**coxL Putative carbon-monoxide dehydrogenase, large subunt in Cupriavidus metallidurans [Q1LRH6]**

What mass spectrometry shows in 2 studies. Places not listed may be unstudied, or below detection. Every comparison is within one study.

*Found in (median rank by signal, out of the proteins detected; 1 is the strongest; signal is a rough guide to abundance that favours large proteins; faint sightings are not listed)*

- cultured cells: no. 310 of 1900 (2 studies, 240 to 370)

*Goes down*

- copper (24 h) vs untreated, in Cupriavidus metallidurans CH34 cells in mineral water: 3.5x (n=3)
- copper (5 days) vs untreated, in Cupriavidus metallidurans CH34 cells in mineral water: 3.3x (n=3)
- copper ions (2 days) vs untreated, in Cupriavidus metallidurans CH34 cells in mineral water: 2.1x (n=3)
- copper ions (4 days) vs untreated, in Cupriavidus metallidurans CH34 cells in mineral water: 2.2x (n=3)